Subcellular compartment assignments of proteins in human HEK293 cells [1-558 of 6701]

Organelles and other compartments of uninfected human HEK293 cells were captured by immunoprecipitation against compartment markers, and each capture was analysed by mass spectrometry. Every protein was then assigned to the compartment whose profile it most resembled. Each protein gets a single best-fitting compartment, even though many proteins move between locations.

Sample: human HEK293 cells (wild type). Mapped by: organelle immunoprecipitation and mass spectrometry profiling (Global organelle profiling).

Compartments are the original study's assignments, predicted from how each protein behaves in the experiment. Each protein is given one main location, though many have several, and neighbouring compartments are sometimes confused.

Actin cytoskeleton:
A0A1W2PNV4 (Actin-related protein 2/3 complex subunit 1A); A0A384P5W4 (Kinesin-like protein KIF14); ABI1 (Abl interactor 1); ABI2 (Abl interactor 2); ABLIM1 (Actin-binding LIM protein 1); ACTB (Actin, cytoplasmic 1); ACTC1/ACTA1/ACTA2 (Actin, alpha cardiac muscle 1); ACTG1 (Actin, cytoplasmic 2); ACTN4 (Alpha-actinin-4); ACTR2 (Actin-related protein 2); ACTR3 (Actin-related protein 3); ACTR3B (Actin-related protein 3B); ADD1 (Alpha-adducin); ADD2 (Beta-adducin); ADD3 (Gamma-adducin); ADDA (Alpha-adducin); AFAP1 (Actin filament-associated protein 1); AGFG1 (Arf-GAP domain and FG repeat-containing protein 1); AKAP12 (A-kinase anchor protein 12); AMOT (Angiomotin): annotated in UniProt as cell junction and tight junction; AMOTL1 (Angiomotin-like protein 1): annotated in UniProt as cell junction and tight junction; ANXA2/ANXA2P2 (Annexin A2): annotated in UniProt as secreted and extracellular space; AP2A1 (AP-2 complex subunit alpha-1): annotated in UniProt as cell membrane and membrane; AP2A2 (Adaptor related protein complex 2 subunit alpha 2); APC (Adenomatous polyposis coli protein); ARHGAP12 (Rho GTPase-activating protein 12); ARHGAP21 (Rho GTPase-activating protein 21); ARHGEF11 (Rho guanine nucleotide exchange factor 11); ARPC1A (Actin-related protein 2/3 complex subunit 1A).
ARPC1B (Actin-related protein 2/3 complex subunit 1B); ARPC2 (Actin-related protein 2/3 complex subunit 2); ARPC3 (Actin-related protein 2/3 complex subunit 3); ARPC4 (Actin-related protein 2/3 complex subunit 4); ARPC5 (Actin-related protein 2/3 complex subunit 5); ARPC5L (Actin-related protein 2/3 complex subunit 5-like protein); ATF7IP (Activating transcription factor 7-interacting protein 1): annotated in UniProt as nucleus; ATP1A2 (Sodium/potassium-transporting ATPase subunit alpha-2): annotated in UniProt as membrane and cell membrane; AXIN1 (Axin-1); B4DID9 (cDNA FLJ60559, highly similar to PX domain-containing protein kinase-like protein); B4DNA3 (Adenylyl cyclase-associated protein); B4DXL9 (cDNA FLJ53677, highly similar to Drebrin-like protein); B7Z3A3 (cDNA FLJ54686, highly similar to Homo sapiens Rho GTPase activating protein 21 (ARHGAP21), mRNA); BAIAP2 (BAR/IMD domain-containing adapter protein 2); BCL7A (B-cell CLL/lymphoma 7 protein family member A); BRK1 (Protein BRICK1); C1orf198 (Uncharacterized protein C1orf198); CAB39 (Calcium-binding protein 39); CALD1 (Caldesmon 1); CAMK2D (Calcium/calmodulin-dependent protein kinase type II subunit delta): annotated in UniProt as cell membrane and sarcolemma; CAP1 (Adenylyl cyclase-associated protein 1): annotated in UniProt as cell membrane; CAP2 (Adenylyl cyclase-associated protein 2): annotated in UniProt as cell membrane; CAPZA1 (F-actin-capping protein subunit alpha-1); CAPZA2 (F-actin-capping protein subunit alpha-2); CAPZB (F-actin-capping protein subunit beta); CBY1 (Protein chibby homolog 1); CCDC50 (Coiled-coil domain-containing protein 50); CCT2 (T-complex protein 1 subunit beta); CCT3 (T-complex protein 1 subunit gamma).
CCT4 (T-complex protein 1 subunit delta); CCT5 (T-complex protein 1 subunit epsilon); CCT6A (T-complex protein 1 subunit zeta); CCT7 (T-complex protein 1 subunit eta); CCT8 (T-complex protein 1 subunit theta); CD2AP (CD2-associated protein); CDC42BPA (Serine/threonine-protein kinase MRCK alpha); CDC42BPB (Serine/threonine-protein kinase MRCK beta); CDC42EP2 (Cdc42 effector protein 2); CDC42EP4 (Cdc42 effector protein 4); CFL1 (Cofilin-1); CFL2 (Cofilin-2); CIBAR1 (CBY1-interacting BAR domain-containing protein 1); CNN3 (Calponin-3); COBL (Protein cordon-bleu); CORO1B (Coronin-1B); CORO1C (Coronin-1C); CORO2A (Coronin-2A); CTTN (Src substrate cortactin); CTTNBP2 (Cortactin-binding protein 2); CTTNBP2NL (CTTNBP2 N-terminal-like protein); CYFIP1 (Cytoplasmic FMR1-interacting protein 1); CYFIP2 (Cytoplasmic FMR1-interacting protein); DAPK3 (Death-associated protein kinase 3); DBN1 (Drebrin); DBNL (Drebrin-like protein); DENND2B (DENN domain-containing protein 2B); DKFZp564P0562 (Uncharacterized protein DKFZp564P0562); DKFZp686M0430 (Uncharacterized protein DKFZp686M0430).
DNM2 (Dynamin-2); DNM3 (dynamin GTPase); DNMBP (Dynamin-binding protein); DOCK11 (Dedicator of cytokinesis protein 11); DSTN (Destrin); DTNA (Dystrobrevin alpha); EFHD1 (EF-hand domain-containing protein D1): annotated in UniProt as mitochondrion; EFHD2 (EF-hand domain-containing protein D2): annotated in UniProt as membrane raft; ENAH (Protein enabled homolog); EPB41 (Erythrocyte membrane protein band 4.1); EPB41L2 (Erythrocyte membrane protein band 4.1 like 2); EPB41L3 (Erythrocyte membrane protein band 4.1 like 3); EPN1 (Epsin-1); EPS15 (Epidermal growth factor receptor substrate 15); EPS15L1 (Epidermal growth factor receptor pathway substrate 15 like 1); ERC1 (ELKS/Rab6-interacting/CAST family member 1); EVL (Ena/VASP-like protein); EXOC1 (Exocyst complex component 1); EXOC4 (Exocyst complex component 4); EXOC7 (Exocyst complex component 7); FARP2 (FERM, ARHGEF and pleckstrin domain-containing protein 2); FBXO30 (F-box only protein 30); FCHO2 (F-BAR domain only protein 2): annotated in UniProt as membrane and clathrin-coated pit; FERMT2 (Fermitin family homolog 2); FLII (FLII actin remodeling protein); FLNA (Filamin-A); FLNB (Filamin-B); FMNL2 (Formin-like protein 2); GAN (Gigaxonin).
GMFB (Glia maturation factor beta); GPHN (Gephyrin); HIRIP3 (HIRA-interacting protein 3): annotated in UniProt as nucleus; HOMER2 (Homer protein homolog 2); HSPA12A (Heat shock 70 kDa protein 12A); ILK (Scaffold protein ILK); INA (Alpha-internexin); IQGAP1 (Ras GTPase-activating-like protein IQGAP1); ITSN1 (Intersectin-1); KANK2 (KN motif and ankyrin repeat domain-containing protein 2); KCTD10 (BTB/POZ domain-containing adapter for CUL3-mediated RhoA degradation protein 3): annotated in UniProt as nucleus; KCTD3 (BTB/POZ domain-containing protein KCTD3): annotated in UniProt as cell membrane; KIAA1211 (KIAA1211 protein); KIAA1217 (Sickle tail protein homolog); KRT18 (Keratin, type I cytoskeletal 18); LIMA1 (LIM domain and actin-binding protein 1); LIN7A (Protein lin-7 homolog A): annotated in UniProt as cell membrane and basolateral cell membrane; LMO7 (LIM domain 7); LMOD1 (Leiomodin-1); LRCH1 (LRCH1 protein); LRCH2 (Leucine-rich repeat and calponin homology domain-containing protein 2); LRRFIP1 (Leucine rich repeat (In FLII) interacting protein 1, isoform CRA_c); LRRFIP2 (Leucine-rich repeat flightless-interacting protein 2); LUZP1 (Leucine zipper protein 1); MAP4K4 (non-specific serine/threonine protein kinase); MEX3C (RNA-binding E3 ubiquitin-protein ligase MEX3C); MINK1 (Misshapen-like kinase 1); MKL1 (MKL1 protein); MPDZ (Multiple PDZ domain protein): annotated in UniProt as cell membrane and apical cell membrane.
MRTFA (Mkl1 variant 1 Mkl1_S); MRTFB (Myocardin-related transcription factor B): annotated in UniProt as nucleus; MTPN (Myotrophin); MYH10 (Myosin-10): annotated in UniProt as cell projection and lamellipodium; MYH9 (Myosin-9); MYL12B (Myosin regulatory light chain 12B); MYL6 (Myosin light chain 6); MYO18A (Unconventional myosin-XVIIIa); NCAM2 (Alternative protein NCAM2); NCK2 (Cytoplasmic protein NCK2); NCKAP1 (Nck-associated protein 1): annotated in UniProt as cell membrane and cell projection; NCKIPSD (NCK-interacting protein with SH3 domain): annotated in UniProt as nucleus; NEFL (Neurofilament light polypeptide); NEFM (Neurofilament medium polypeptide); NEXN (Nexilin); NF2 (Merlin); NHSL1 (NHS-like protein 1); NHSL3 (NHS-like protein 3); NOS1AP (Carboxyl-terminal PDZ ligand of neuronal nitric oxide synthase protein): annotated in UniProt as cell projection and filopodium; NUMBL (Numb-like protein); PAK4 (Serine/threonine-protein kinase PAK 4); PALLD (Palladin); PAWR (PRKC apoptosis WT1 regulator protein); PDCD5 (Programmed cell death protein 5); PDCL3 (Phosducin-like protein 3); PEAK1 (Inactive tyrosine-protein kinase PEAK1); PFN1 (Profilin-1); PFN3 (Profilin-3); PHACTR2 (Phosphatase and actin regulator).
PHACTR4 (Phosphatase and actin regulator 4); PHLDB2 (Pleckstrin homology-like domain family B member 2); PI4KA (Phosphatidylinositol 4-kinase alpha); PICALM (Phosphatidylinositol-binding clathrin assembly protein); PIK3C2A (Phosphatidylinositol 4-phosphate 3-kinase C2 domain-containing subunit alpha); PIK3CB (Phosphatidylinositol 4,5-bisphosphate 3-kinase catalytic subunit beta isoform); PIK3R3 (Phosphatidylinositol 3-kinase regulatory subunit gamma); PIP4K2A (Phosphatidylinositol 5-phosphate 4-kinase type-2 alpha); PIP4K2B (Phosphatidylinositol 5-phosphate 4-kinase type-2 beta); PIP4K2C (Phosphatidylinositol 5-phosphate 4-kinase type-2 gamma); PIP5K1A (Phosphatidylinositol-4-phosphate 5-kinase type 1 alpha); PKN2 (Serine/threonine-protein kinase N2); PLEC (Plectin); PLEKHA5 (Pleckstrin homology domain-containing family A member 5); PLEKHA7 (Pleckstrin homology domain-containing family A member 7); PLEKHG3 (Pleckstrin homology domain-containing family G member 3); PPFIA1 (Liprin-alpha-1); PPP1CA (Serine/threonine-protein phosphatase PP1-alpha catalytic subunit); PPP1CB (Serine/threonine-protein phosphatase PP1-beta catalytic subunit); PPP1R12B (Protein phosphatase 1 regulatory subunit 12B); PPP1R18 (Phostensin); PPP1R9A (Neurabin-1); PRKCI (Protein kinase C iota type); PRR14 (Proline-rich protein 14): annotated in UniProt as chromosome and nucleus; Q9NX34 (Nucleophosmin); RAC3 (Ras-related C3 botulinum toxin substrate 3); RALBP1 (RalA-binding protein 1); RBL2 (Retinoblastoma-like protein 2): annotated in UniProt as nucleus; RELA (Transcription factor p65).
REPS1 (RalBP1-associated Eps domain-containing protein 1): annotated in UniProt as membrane and clathrin-coated pit; RFLNB (Refilin-B); ROCK2 (Rho-associated protein kinase 2); SBF2 (SET binding factor 2); SCYL2 (SCY1-like protein 2); SEPTIN10 (Septin-10); SEPTIN11 (Septin-11); SEPTIN6 (Septin-6); SEPTIN7 (Septin-7); SEPTIN8 (Septin-8); SH3D19 (SH3 domain-containing protein 19); SHKBP1 (SH3KBP1-binding protein 1): annotated in UniProt as lysosome; SIPA1 (Signal-induced proliferation-associated protein 1); SIPA1L1 (Signal-induced proliferation-associated 1-like protein 1); SIPA1L2 (Signal-induced proliferation-associated 1-like protein 2); SIPA1L3 (Signal-induced proliferation-associated 1-like protein 3): annotated in UniProt as apical cell membrane; SNAPC1 (snRNA-activating protein complex subunit 1): annotated in UniProt as nucleus; SNX18 (Sorting nexin-18); SNX33 (Sorting nexin-33); SNX9 (Sorting nexin-9); SPTAN1 (Spectrin alpha chain, non-erythrocytic 1); SPTBN1 (Spectrin beta chain, non-erythrocytic 1); SPTBN2 (Spectrin beta chain, non-erythrocytic 2); SSH2 (Protein phosphatase Slingshot homolog 2); SVIL (Supervillin); SYNJ1 (Synaptojanin-1); TBC1D10B (TBC1 domain family member 10B); TCP1 (T-complex protein 1 subunit alpha); TJAP1 (Tight junction-associated protein 1): annotated in UniProt as Golgi and cell junction.
TJP1 (Zona occludens protein 1); TMOD1 (Tropomodulin-1); TMOD2 (Tropomodulin-2); TMOD3 (Tropomodulin-3); TPM3 (Tropomyosin 3); TPP2 (Tripeptidyl-peptidase 2); TPRN (Taperin); TRIOBP (TRIO and F-actin-binding protein); TUBGCP5 (Gamma-tubulin complex component 5); TUBGCP6 (Gamma-tubulin complex component 6); TWF1 (Twinfilin-1); TWF2 (Twinfilin-2); UACA (Uveal autoantigen with coiled-coil domains and ankyrin repeats); USP54 (Ubiquitin carboxyl-terminal hydrolase 54); VASP (Vasodilator-stimulated phosphoprotein); VBP1 (Prefoldin subunit 3); VIM (Vimentin); WASF1 (Actin-binding protein WASF1); WASF2 (Actin-binding protein WASF2); WASF3 (Actin-binding protein WASF3); WASL (Actin nucleation-promoting factor WASL); WDR1 (WD repeat-containing protein 1); WIPF1 (WAS/WASL-interacting protein family member 1); WIPF2 (WAS/WASL-interacting protein family member 2); YAP1 (Transcriptional coactivator YAP1); ZNF318 (Zinc finger protein 318): annotated in UniProt as nucleus; ZYX (Zyxin).

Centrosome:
AKAP9 (A-kinase anchor protein 9); ALMS1 (Centrosome-associated protein ALMS1); AZI1 (5-azacytidine induced 1); BBS4 (BBSome complex member BBS4); C2CD3 (C2 domain-containing protein 3); CCDC138 (Coiled-coil domain-containing protein 138); CCDC14 (Coiled-coil domain-containing protein 14); CCDC61 (Centrosomal protein CCDC61); CCDC77 (Coiled-coil domain-containing protein 77); CCP110 (Centriolar coiled-coil protein of 110 kDa); CDK5RAP2 (CDK5 regulatory subunit-associated protein 2); CEP120 (Centrosomal protein of 120 kDa); CEP128 (Centrosomal protein of 128 kDa); CEP135 (Centrosomal protein of 135 kDa); CEP152 (Centrosomal protein of 152 kDa); CEP192 (Centrosomal protein of 192 kDa); CEP250 (Centrosome-associated protein CEP250).
CEP290 (Centrosomal protein of 290 kDa); CEP350 (Centrosome-associated protein 350); CEP41 (Centrosomal protein of 41 kDa); CEP43 (Centrosomal protein 43); CEP57 (Centrosomal protein of 57 kDa); CEP63 (Centrosomal protein of 63 kDa); CEP68 (Centrosomal protein of 68 kDa); CEP72 (Centrosomal protein of 72 kDa); CEP78 (Centrosomal protein of 78 kDa); CEP97 (Centrosomal protein of 97 kDa); CETN3 (Centrin-3); CNTROB (Centrobin); CROCC (Rootletin); CSNK1D (Casein kinase I isoform delta); CSPP1 (Centrosome and spindle pole-associated protein 1); KIF7 (Kinesin-like protein KIF7); MED4 (Mediator of RNA polymerase II transcription subunit 4): annotated in UniProt as nucleus.
MIB1 (E3 ubiquitin-protein ligase MIB1); MPHOSPH9 (M-phase phosphoprotein 9); NIN (Ninein); ODF2 (Outer dense fiber protein 2); OFD1 (Centriole and centriolar satellite protein OFD1); PCM1 (PCM1 protein); PCNT (Pericentrin); PIBF1 (Progesterone-induced-blocking factor 1); RNF213 (E3 ubiquitin-protein ligase RNF213); SPICE1 (Spindle and centriole-associated protein 1); SSX2IP (Afadin- and alpha-actinin-binding protein); TBC1D31 (TBC1 domain family member 31); TPGS1 (Tubulin polyglutamylase complex subunit 1); WRAP73 (WD repeat-containing protein WRAP73).

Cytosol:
A4UCS8 (phosphopyruvate hydratase); A4UCU2 (Beta-4 tubulin); A8K1J3 (UV excision repair protein RAD23); A8K332 (Nucleotidyltransferase MB21D2); A8K4T2 (DnaJ homolog subfamily C member 7); A8K719 (Core-binding factor subunit beta); A8K7W3 (Protein SGT1 homolog); AACS (Acetoacetyl-CoA synthetase); AAGAB (Alpha- and gamma-adaptin-binding protein p34); AAMDC (Mth938 domain-containing protein); AAMP (Angio-associated migratory cell protein); AAR2 (Protein AAR2 homolog).
AARS1 (Alanine--tRNA ligase, cytoplasmic); AARSD1 (Alanyl-tRNA editing protein Aarsd1); AASDH (Beta-alanine-activating enzyme); AASDHPPT (L-aminoadipate-semialdehyde dehydrogenase-phosphopantetheinyl transferase); ABHD14A-ACY1 (Aminoacylase-1); ABHD14B (Putative protein-lysine deacylase ABHD14B); ABITRAM (Protein Abitram): annotated in UniProt as nucleus and cell projection; ABR (Active breakpoint cluster region-related protein): annotated in UniProt as cell projection and dendritic spine; ABRACL (Costars family protein ABRACL); ABRAXAS2 (BRISC complex subunit Abraxas 2); ABTB2 (Ankyrin repeat and BTB/POZ domain-containing protein 2); ABTB3 (Ankyrin repeat- and BTB/POZ domain-containing protein 3): annotated in UniProt as membrane.
ACACA (Acetyl-CoA carboxylase 1); ACAP2 (Arf-GAP with coiled-coil, ANK repeat and PH domain-containing protein 2): annotated in UniProt as cell membrane and endosome membrane; ACAT2 (Acetyl-CoA acetyltransferase, cytosolic); ACBD6 (Acyl-CoA-binding domain-containing protein 6); ACBD7 (Acyl-CoA-binding domain-containing protein 7); ACLY (ATP-citrate synthase); ACO1 (Cytoplasmic aconitate hydratase); ACOT7 (Cytosolic acyl coenzyme A thioester hydrolase); ACP1 (acid phosphatase); ACSS2 (Acetyl-coenzyme A synthetase, cytoplasmic); ACTMAP (Actin maturation protease); ACTR10 (Actin-related protein 10).
ACTR1B (Beta-centractin); ACYP1 (Acylphosphatase-1); ACYP2 (Acylphosphatase-2); ADA (Adenosine deaminase); ADAT1 (tRNA-specific adenosine deaminase 1); ADAT2 (tRNA-specific adenosine deaminase 2); ADAT3 (Probable inactive tRNA-specific adenosine deaminase-like protein 3); ADH5 (Alcohol dehydrogenase class-3); ADI1 (Acireductone dioxygenase); ADISSP (Adipose-secreted signaling protein): annotated in UniProt as secreted; ADK (Adenosine kinase); ADSL (Adenylosuccinate lyase).
ADSS2 (Adenylosuccinate synthetase isozyme 2); AGGF1 (Angiogenic factor with G patch and FHA domains 1); AGL (Glycogen debranching enzyme); AHCY (Adenosylhomocysteinase); AHCYL1 (S-adenosylhomocysteine hydrolase-like protein 1); AHR (Aryl hydrocarbon receptor); AHSA1 (Activator of 90 kDa heat shock protein ATPase homolog 1); AIF1L (Allograft inflammatory factor 1-like); AIP (AH receptor-interacting protein); AK1 (Adenylate kinase isoenzyme 1); AK6 (Adenylate kinase isoenzyme 6); AKAP7 (A-kinase anchor protein 7 isoform gamma).
AKR1A1 (Aldo-keto reductase family 1 member A1); AKR1B1 (Aldo-keto reductase family 1 member B1); AKT1 (RAC-alpha serine/threonine-protein kinase); AKT2 (RAC-beta serine/threonine-protein kinase); AKT3 (RAC-gamma serine/threonine-protein kinase); AKTIP (AKT-interacting protein); ALDH16A1 (Aldehyde dehydrogenase family 16 member A1); ALDH1A2 (Retinal dehydrogenase 2); ALDH1A3 (Retinaldehyde dehydrogenase 3); ALDOA (fructose-bisphosphate aldolase); ALDOC (Fructose-bisphosphate aldolase C); ALKBH3 (Alpha-ketoglutarate-dependent dioxygenase alkB homolog 3).
ALKBH4 (Alpha-ketoglutarate-dependent dioxygenase alkB homolog 4); ALKBH6 (Probable RNA/DNA demethylase ALKBH6); ALKBH8 (tRNA (carboxymethyluridine(34)-5-O)-methyltransferase ALKBH8); ALS2 (Alsin); AMBRA1 (Activating molecule in BECN1-regulated autophagy protein 1); AMD1 (S-adenosylmethionine decarboxylase proenzyme); AMN1 (Protein AMN1 homolog); AMPD2 (AMP deaminase 2); AMPH (Amphiphysin); ANAPC5 (Anaphase-promoting complex subunit 5); ANK3 (Ankyrin 3, node of Ranvier (Ankyrin G), isoform CRA_d); ANKMY2 (Ankyrin repeat and MYND domain-containing protein 2): annotated in UniProt as cell projection and cilium.
ANKRD13A (Ankyrin repeat domain-containing protein 13A): annotated in UniProt as cell membrane and late endosome; ANKRD13C (Ankyrin repeat domain-containing protein 13C): annotated in UniProt as endoplasmic reticulum; ANKRD28 (Serine/threonine-protein phosphatase 6 regulatory ankyrin repeat subunit A); ANKRD39 (Ankyrin repeat domain-containing protein 39); ANKRD44 (Serine/threonine-protein phosphatase 6 regulatory ankyrin repeat subunit B); ANKRD49 (Ankyrin repeat domain-containing protein 49): annotated in UniProt as nucleus; ANKRD52 (Serine/threonine-protein phosphatase 6 regulatory ankyrin repeat subunit C); ANKRD54 (Ankyrin repeat domain-containing protein 54); ANKS1A (Ankyrin repeat and SAM domain-containing protein 1A); ANKS3 (Ankyrin repeat and SAM domain-containing protein 3); ANP32A (Acidic leucine-rich nuclear phosphoprotein 32 family member A); ANP32B (Acidic leucine-rich nuclear phosphoprotein 32 family member B).
ANP32E (Acidic leucine-rich nuclear phosphoprotein 32 family member E); ANXA1 (Annexin A1); ANXA11 (Annexin A11); ANXA3 (Annexin A3); ANXA4 (Annexin A4): annotated in UniProt as zymogen granule membrane; ANXA5 (Annexin A5); ANXA6 (Annexin A6); ANXA7 (Annexin A7); AP3M2 (AP-3 complex subunit mu-2); APAF1 (Apoptotic protease-activating factor 1); APBA2 (Amyloid-beta A4 precursor protein-binding family A member 2); APBA3 (Amyloid-beta A4 precursor protein-binding family A member 3).
APBB1 (Amyloid beta precursor protein binding family B member 1); APEH (Acylamino-acid-releasing enzyme); APEX2 (DNA-(apurinic or apyrimidinic site) endonuclease 2); APIP (Methylthioribulose-1-phosphate dehydratase); APPBP2 (Amyloid protein-binding protein 2); APPL1 (DCC-interacting protein 13-alpha); APPL2 (DCC-interacting protein 13-beta); APRT (Adenine phosphoribosyltransferase); ARAP1 (Arf-GAP with Rho-GAP domain, ANK repeat and PH domain-containing protein 1); ARF1/ARF3 (ADP-ribosylation factor 1): annotated in UniProt as Golgi and synapse; ARFGEF1 (Brefeldin A-inhibited guanine nucleotide-exchange protein 1); ARFGEF3 (Brefeldin A-inhibited guanine nucleotide-exchange protein 3).
ARHGAP1 (Rho GTPase-activating protein 1); ARHGAP17 (Rho GTPase-activating protein 17); ARHGAP18 (Rho GTPase-activating protein 18); ARHGAP27 (Rho GTPase-activating protein 27); ARHGDIA (Rho GDP-dissociation inhibitor 1); ARHGEF10 (Rho guanine nucleotide exchange factor 10); ARHGEF16 (Rho guanine nucleotide exchange factor 16); ARIH1 (E3 ubiquitin-protein ligase ARIH1); ARIH2 (E3 ubiquitin-protein ligase ARIH2); ARK2N (Protein ARK2N): annotated in UniProt as nucleus; ARL2BP (ADP-ribosylation factor-like protein 2-binding protein); ARL3 (ADP-ribosylation factor-like protein 3).
ARL6 (ADP-ribosylation factor-like protein 6); ARMC5 (Armadillo repeat-containing protein 5); ARMC6 (Armadillo repeat-containing protein 6); ARMC8 (Armadillo repeat-containing protein 8); ARMC9 (LisH domain-containing protein ARMC9); ARMT1 (Damage-control phosphatase ARMT1); ARNT (Aryl hydrocarbon receptor nuclear translocator): annotated in UniProt as nucleus; ARRB1 (Beta-arrestin-1); AS3MT (Arsenite methyltransferase); ASAP2 (Arf-GAP with SH3 domain, ANK repeat and PH domain-containing protein 2); ASB6 (Ankyrin repeat and SOCS box protein 6); ASF1B (Histone chaperone ASF1B).
ASL (Argininosuccinate lyase); ASMTL (Probable bifunctional dTTP/UTP pyrophosphatase/methyltransferase protein); ASNS (Asparagine synthetase [glutamine-hydrolyzing]); ASNSD1 (Asparagine synthetase domain-containing protein 1); ASPSCR1 (Tether containing UBX domain for GLUT4); ASRGL1 (Isoaspartyl peptidase/L-asparaginase); ASS1 (Argininosuccinate synthase); ATE1 (Arginyl-tRNA--protein transferase 1); ATG101 (Autophagy-related protein 101); ATG12 (Ubiquitin-like protein ATG12); ATG13 (Autophagy-related protein 13); ATG16L1 (Autophagy-related protein 16-1).
ATG2A (Autophagy-related protein 2 homolog A): annotated in UniProt as preautophagosomal structure membrane and lipid droplet; ATG3 (Ubiquitin-like-conjugating enzyme ATG3); ATG4A (Cysteine protease ATG4A); ATG4B (Cysteine protease); ATG4C (Cysteine protease ATG4C); ATG5 (Autophagy protein 5); ATG7 (Ubiquitin-like modifier-activating enzyme ATG7); ATIC (Bifunctional purine biosynthesis protein ATIC); ATOX1 (Copper transport protein ATOX1); ATXN10 (Ataxin-10); ATXN3 (Ataxin-3): annotated in UniProt as nucleus and lysosome; ATXN7L3B (Ataxin-7-like protein 3B).
AUTS2 (Autism susceptibility gene 2 protein); AZI2 (5-azacytidine-induced protein 2); B2RCM3 (Calpain-2 catalytic subunit); B3KM43 (cDNA FLJ10228 fis, clone HEMBB1000119, highly similar to N-acetylserotonin O-methyltransferase-like protein); B3KXX7 (cDNA FLJ46277 fis, clone TESTI4029731); B3KY22 (cDNA FLJ46630 fis, clone TRACH2019080, weakly similar to Rootletin (Ciliary rootlet coiled-coil protein)); B3KY42 (Pseudouridylate synthase 7 homolog); B4DDB3 (Phosphorylase b kinase regulatory subunit); B4DDQ8 (phosphoglucomutase (alpha-D-glucose-1,6-bisphosphate-dependent)); B4DLE6 (cDNA FLJ52559, highly similar to Homo sapiens unc-45 homolog A (UNC45A), transcript variant 3, mRNA); B4DMA3 (Phosphoinositide phospholipase C); B4DP06 (Bifunctional purine biosynthesis protein ATIC).
B4DS36 (cDNA FLJ58257, highly similar to C-jun-amino-terminal kinase-interacting protein4); B4DTF3 (cDNA FLJ54338, highly similar to Golgin subfamily A member 4); B4DVJ0 (Glucose-6-phosphate isomerase); B4DZC9 (non-specific serine/threonine protein kinase); B4DZN6 (DNA excision repair protein ERCC-6); B4E1Q1 (cDNA FLJ55485, highly similar to Heat shock cognate 71 kDa protein); B7Z481 (cDNA FLJ54018, highly similar to PDZ and LIM domain protein 5); B7ZB56 (LIM and SH3 domain protein 1); BAG3 (BAG family molecular chaperone regulator 3); BAG4 (BAG family molecular chaperone regulator 4); BARGIN (Bargin); BBLN (Bublin coiled-coil protein).
BBS1 (BBSome complex member BBS1); BBS7 (BBSome complex member BBS7); BBS9 (Protein PTHB1); BCAS3 (BCAS3 microtubule associated cell migration factor); BCAT1 (Branched-chain-amino-acid aminotransferase, cytosolic); BCDIN3D (RNA 5'-monophosphate methyltransferase); BCL10 (B-cell lymphoma/leukemia 10); BCL9 (B-cell CLL/lymphoma 9 protein): annotated in UniProt as nucleus; BCR (Breakpoint cluster region protein): annotated in UniProt as postsynaptic density and cell projection; BCR/ABL fusion (Tyrosine-protein kinase ABL1); BDH2 (Dehydrogenase/reductase SDR family member 6); BID (BH3-interacting domain death agonist).
BIN3 (Bridging integrator 3); BIRC2 (Baculoviral IAP repeat-containing protein 2); BIRC6 (Dual E2 ubiquitin-conjugating enzyme/E3 ubiquitin-protein ligase BIRC6); BLMH (Bleomycin hydrolase); BLVRA (Biliverdin reductase A); BLVRB (Flavin reductase (NADPH)); BNIP2 (BCL2/adenovirus E1B 19 kDa protein-interacting protein 2); BOD1 (Biorientation of chromosomes in cell division protein 1); BOLA1 (BolA-like protein 1): annotated in UniProt as mitochondrion; BOLA2 (BolA-like protein 2); BORA (Protein aurora borealis); BPGM (Bisphosphoglycerate mutase).
BPNT1 (3'(2'),5'-bisphosphate nucleotidase 1); BRAF (non-specific serine/threonine protein kinase); BRAT1 (Integrator complex assembly factor BRAT1); BRCC3 (Lys-63-specific deubiquitinase BRCC36); BRF1 (Transcription factor IIIB 90 kDa subunit): annotated in UniProt as nucleus; BRIP1 (Fanconi anemia group J protein); BRME1 (Break repair meiotic recombinase recruitment factor 1): annotated in UniProt as chromosome; BROX (BRO1 domain-containing protein BROX): annotated in UniProt as nucleus; BRSK2 (Serine/threonine-protein kinase BRSK2); C11orf54 (Ester hydrolase C11orf54); C11orf68 (UPF0696 protein C11orf68); C1orf50 (Uncharacterized protein C1orf50).
C1orf52 (UPF0690 protein C1orf52); C2orf69 (Mitochondrial protein C2orf69): annotated in UniProt as mitochondrion; C2orf76 (UPF0538 protein C2orf76); C4orf46 (Renal cancer differentiation gene 1 protein); C5 (Complement C5): annotated in UniProt as secreted and target cell membrane; C5orf22 (UPF0489 protein C5orf22); C7orf25 (UPF0415 protein C7orf25); C9orf40 (Uncharacterized protein C9orf40); C9orf85 (Uncharacterized protein C9orf85); CA13 (Carbonic anhydrase 13); CA2 (Carbonic anhydrase 2); CA8 (Carbonic anhydrase-related protein).
CACYBP (Calcyclin-binding protein); CAD (Multifunctional protein CAD); CADPS2 (Calcium-dependent secretion activator 2); CALCOCO1 (Calcium-binding and coiled-coil domain-containing protein 1); CAMK1 (Calcium/calmodulin-dependent protein kinase type 1); CAMK1D (Calcium/calmodulin-dependent protein kinase type 1D); CAMKK1 (Calcium/calmodulin-dependent protein kinase kinase 1); CAMKK2 (Calcium/calmodulin-dependent protein kinase kinase 2); CAMKMT (Calmodulin-lysine N-methyltransferase); CAND1 (Cullin-associated NEDD8-dissociated protein 1); CAND2 (Cullin-associated NEDD8-dissociated protein 2): annotated in UniProt as nucleus.

Most assignments fit textbook locations: proteasome subunits and UCHL5 group with the proteasome, DCP1A, DCP2, EDC4 and LSM1 with P-bodies, and PEX1, PEX2, catalase and ABCD1 with peroxisomes. A few proteins that shuttle or sit at organelle contacts, such as GABARAP, KDELR1 and TMED5, end up in one of several compartments they visit.